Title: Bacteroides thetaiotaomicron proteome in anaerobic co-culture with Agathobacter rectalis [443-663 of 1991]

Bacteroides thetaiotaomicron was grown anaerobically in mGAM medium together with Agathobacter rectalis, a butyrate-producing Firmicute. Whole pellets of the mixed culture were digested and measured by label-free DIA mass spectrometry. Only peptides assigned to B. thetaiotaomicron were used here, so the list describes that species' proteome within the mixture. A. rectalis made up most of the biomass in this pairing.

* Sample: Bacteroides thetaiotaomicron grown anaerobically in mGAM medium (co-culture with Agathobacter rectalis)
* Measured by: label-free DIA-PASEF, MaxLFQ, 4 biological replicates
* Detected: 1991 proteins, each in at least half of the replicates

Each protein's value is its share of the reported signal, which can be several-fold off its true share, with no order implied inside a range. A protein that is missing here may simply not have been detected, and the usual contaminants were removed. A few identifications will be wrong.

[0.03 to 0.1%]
Symbol,Protein name
araA,L-arabinose isomerase
argB,Acetylglutamate kinase
argH,Argininosuccinate lyase
atpG,ATP synthase gamma chain
BT_0082,HNH endonuclease 5 domain-containing protein
BT_0227,Outer membrane protein beta-barrel domain-containing protein
BT_0237,Dipeptidyl-peptidase
BT_0261,Uncharacterized protein
BT_0346,Ribose 5-phosphate isomerase B
BT_0429,Indolepyruvate oxidoreductase subunit iorB
BT_0430,Indolepyruvate oxidoreductase subunit IorA
BT_0518,"Bifunctional purine biosynthesis protein, putative 5-aminoimidazole-4-carboxamide ribonucleotide(AICAR) transformylase/IMP cyclohydrolase"
BT_0557,Carbamyl phosphate synthetase
BT_0572,Acetohydroxyacid synthase small subunit Related
BT_0574,RNA polymerase Rpb6
BT_0601,UDP-N-acetylglucosamine 2-epimerase (non-hydrolyzing)
BT_0654,histidine kinase
BT_0677,Thioredoxin (TRX)
BT_0730,mRNA-binding protein
BT_0817,Lipoprotein
BT_0888,AMP nucleosidase
BT_0905,Uncharacterized protein
BT_0909,"von Willebrand factor-like, type A"
BT_0925,"ABC transporter, ATP-binding protein"
BT_1007,Lipoprotein
BT_1008,Xylanase
BT_1009,Dihydroorotate dehydrogenase (quinone)
BT_1085,Lipoprotein
BT_1146,Metallo-beta-lactamase
BT_1200,DUF4251 domain-containing protein
BT_1218,Abasic site processing protein
BT_1242,Probable ATP-binding protein YbiT
BT_1257,Helicase-like protein
BT_1259,Choloylglycine hydrolase
BT_1331,DUF4494 domain-containing protein
BT_1341,UDP-glucose 6-dehydrogenase
BT_1439,SusD homolog
BT_1486,Quinoprotein amine dehydrogenase-like protein
BT_1491,DUF4465 domain-containing protein
BT_1492,Tyrosine phenol-lyase
BT_1534,Putative auto-transporter adhesin head GIN domain-containing protein
BT_1537,NADH:ubiquinone reductase (non-electrogenic)
BT_1542,Pyridine nucleotide-disulfide oxidoreductase
BT_1560,Probable nicotinate-nucleotide pyrophosphorylase [carboxylating]
BT_1575,Dehydrogenase
BT_1580,Lactoylglutathione lyase
BT_1583,Thioredoxin domain-containing protein
BT_1675,"Conserved protein, with a conserved TPR domain"
BT_1681,Carbonic anhydrase
BT_1687,"Sodium pump decarboxylase, gamma subunit"
BT_1759,"Levanase (2,6-beta-D-fructofuranosidase)"
BT_1764,Aldose 1-epimerase family protein
BT_1846,Dipeptidyl-peptidase III
BT_1911,7-alpha-hydroxysteroid dehydrogenase
BT_1969,NADP-dependent malate dehydrogenase
BT_2008,YicC-like family protein
BT_2016,"dTDP-glucose 4,6-dehydratase"
BT_2034,Two-component system response regulator
BT_2051,"Acetyltransferase-like, GNAT family"
BT_2085,Succinyl-diaminopimelate desuccinylase
BT_2159,Oxidoreductase
BT_2179,DNA mismatch repair protein
BT_2207,tRNA threonylcarbamoyladenosine biosynthesis protein TsaE
BT_2263,Lipoprotein
BT_2409,TonB-dependent outer membrane protein
BT_2418,START-like domain-containing protein
BT_2547,Fe-S metabolism associated SufE
BT_2663,Tetratricopeptide repeat family protein
BT_2743,Aminopeptidase
BT_2781,mannose-1-phosphate guanylyltransferase
BT_2924,Acetyl-CoA synthetase
BT_2944,UDP-N-acetylglucosamine 2-epimerase (non-hydrolyzing)
BT_2945,UDP-N-acetyl-D-mannosamine dehydrogenase
BT_2982,Uncharacterized protein
BT_3086,Alpha-glucosidase II
BT_3117,2-dehydropantoate 2-reductase
BT_3129,Flagellar motor protein MotB
BT_3145,Uncharacterized protein
BT_3152,ATP-dependent DNA helicase
BT_3169,Alpha-xylosidase
BT_3184,L-aspartate oxidase
BT_3254,Dipeptidyl peptidase IV
BT_3263,Deoxyribose-phosphate aldolase
BT_3320,4-hydroxy-tetrahydrodipicolinate reductase
BT_3339,AcrA/AcrE family multidrug resistance protein
BT_3369,Glycoside transferase family 4
BT_3563,Endonuclease
BT_3567,Periplasmic beta-glucosidase
BT_3568,SusD homolog
BT_3649,Modulator of DNA gyrase
BT_3708,Alkaline phosphatase III
BT_3714,Phospholipid/glycerol acyltransferase
BT_3732,SRPBCC family protein
BT_3737,YtxH domain-containing protein
BT_3755,Acetyl-coenzyme A synthetase
BT_3758,Acetylornithine aminotransferase
BT_3760,argininosuccinate synthase
BT_3784,"Alpha-1,2-mannosidase"
BT_3791,Concanavalin A-like lectin/glucanase
BT_3810,Endothelin-converting enzyme
BT_3811,Endothelin-converting enzyme
BT_3837,ABC transporter ATP-binding protein
BT_3895,Iron-sulfur cluster carrier protein
BT_3904,Multidrug resistance protein
BT_3912,Chromosome segregation protein SMC
BT_3925,nucleoside-diphosphate kinase
BT_3959,SusD homolog
BT_4001,Chromosome partitioning protein parB
BT_4047,Alpha-2-macroglobulin-like protein
BT_4138,cysteine-S-conjugate beta-lyase
BT_4205,Acyl-[acyl-carrier-protein]--UDP-N-acetylglucosamine O-acyltransferase
BT_4229,Transcriptional regulator
BT_4254,TPR domain protein
BT_4303,Glycogen debranching enzyme-related protein (4-alpha-glucanotransferase)
BT_4307,starch synthase
BT_4310,NADPH-dependent glutamate synthase small chain
BT_4321,3-deoxy-8-phosphooctulonate synthase
BT_4336,Thioredoxin reductase
BT_4350,Nucleoside triphosphate pyrophosphohydrolase
BT_4360,Uncharacterized protein
BT_4382,DUF4831 family protein
BT_4451,MTA/SAH nucleosidase
BT_4453,"6-carboxy-5,6,7,8-tetrahydropterin synthase"
BT_4455,"Oxidoreductase, putative glycolate oxidase"
BT_4457,LUD domain-containing protein
BT_4468,Arsenate reductase family protein
BT_4475,Uncharacterized protein
BT_4494,N-acetyltransferase domain-containing protein
BT_4581,Alpha-glucosidase
BT_4586,Histidine triad (HIT) protein
BT_4611,thioredoxin-dependent peroxiredoxin
BT_4690,Alpha-amylase
BT_4755,"Two-component system sensor histidine kinase, putative heat shock protein"
BT_p548231,Chromosome-partitioning ATPase
clpX,ATP-dependent Clp protease ATP-binding subunit ClpX
cysD,Sulfate adenylyltransferase subunit 2
dapA,4-hydroxy-tetrahydrodipicolinate synthase
der,GTPase Der
dnaX,DNA polymerase III subunit gamma/tau
ftsZ,Cell division protein FtsZ
gcvP,Glycine dehydrogenase (decarboxylating)
glmS,Glutamine--fructose-6-phosphate aminotransferase [isomerizing]
gpmA1,"2,3-bisphosphoglycerate-dependent phosphoglycerate mutase 1"
gyrA,DNA gyrase subunit A
hflX,GTPase HflX
hisG,ATP phosphoribosyltransferase
ilvD,Dihydroxy-acid dehydratase
kdsr,3-ketodihydrosphingosine reductase
leuC,3-isopropylmalate dehydratase large subunit
lysA,Diaminopimelate decarboxylase
metG,Methionine--tRNA ligase
msrA,Multifunctional fusion protein
murE,"UDP-N-acetylmuramoyl-L-alanyl-D-glutamate--2,6-diaminopimelate ligase"
murF,UDP-N-acetylmuramoyl-tripeptide--D-alanyl-D-alanine ligase
mutL,DNA mismatch repair protein MutL
nadA,Quinolinate synthase
nqrC,Na(+)-translocating NADH-quinone reductase subunit C
nuoB,NADH-quinone oxidoreductase subunit B
panB,3-methyl-2-oxobutanoate hydroxymethyltransferase
pdxA,4-hydroxythreonine-4-phosphate dehydrogenase
pth,Peptidyl-tRNA hydrolase
pyrB,Aspartate carbamoyltransferase catalytic subunit
pyrH,Uridylate kinase
pyrK,"Dihydroorotate dehydrogenase B (NAD(+)), electron transfer subunit"
rbfA,Ribosome-binding factor A
rpmI,Large ribosomal subunit protein bL35
rpsF,Small ribosomal subunit protein bS6
rsmI,Ribosomal RNA small subunit methyltransferase I
surE,5'-nucleotidase SurE
susA,Neopullulanase SusA
topA,DNA topoisomerase 1
uvrB,UvrABC system protein B
uxaB,Altronate oxidoreductase
valS,Valine--tRNA ligase
xpt,Xanthine phosphoribosyltransferase
xylA,Xylose isomerase

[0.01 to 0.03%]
Gene,Protein
BT_0322,Oxidoreductase
BT_0428,Phenylacetate-coenzyme A ligase
BT_0558,mannose-1-phosphate guanylyltransferase
BT_0587,Dipeptidyl-peptidase 5
BT_0828,"dTDP-4-dehydrorhamnose 3,5-epimerase"
BT_1044,"Secreted endoglycosidase, GH family 18"
BT_1077,Aspartate aminotransferase
BT_1238,RNA binding protein with S1 RNA-binding domain
BT_1360,tRNA/rRNA methyltransferase
BT_1450,Propionyl-CoA carboxylase beta chain
BT_1452,Outer membrane protein
BT_1478,Histidinol-phosphatase
BT_1529,Two-component system response regulator
BT_1555,2-nitropropane dioxygenase-like dioxygenase
BT_1654,Polysialic acid transport protein kpsD
BT_2093,Cytidylate kinase
BT_2228,Uncharacterized protein
BT_2564,AhpC/TSA family protein
BT_2683,Periplasmic protein
BT_2816,TPR domain-containing protein
BT_3409,Probable cysteine desulfurase
BT_3559,Endonuclease/exonuclease/phosphatase family
BT_3561,DUF5689 domain-containing protein
BT_3781,Glycoside hydrolase family 125 protein
BT_3891,Exodeoxyribonuclease VII small subunit
BT_3971,Glutathione peroxidase
BT_4002,"ATPase, ParA family"
BT_4590,DUF3276 family protein
BT_4591,Nitrogen utilization substance protein
BT_4689,Pullulanase
cobB,NAD-dependent protein deacylase
def,Peptide deformylase
ettA,Energy-dependent translational throttle protein EttA
ftsH,ATP-dependent zinc metalloprotease FtsH
gmd,"GDP-mannose 4,6-dehydratase"
kduI1,4-deoxy-L-threo-5-hexosulose-uronate ketol-isomerase 1
nqrB,Na(+)-translocating NADH-quinone reductase subunit B
pdxJ,Pyridoxine 5'-phosphate synthase
pfkA3,ATP-dependent 6-phosphofructokinase 3
prfC,Peptide chain release factor 3
pyrD,"Dihydroorotate dehydrogenase B (NAD(+)), catalytic subunit"
pyrF,Orotidine 5'-phosphate decarboxylase
pyrI,Aspartate carbamoyltransferase regulatory chain
rsmG,Ribosomal RNA small subunit methyltransferase G
uxuA,Mannonate dehydratase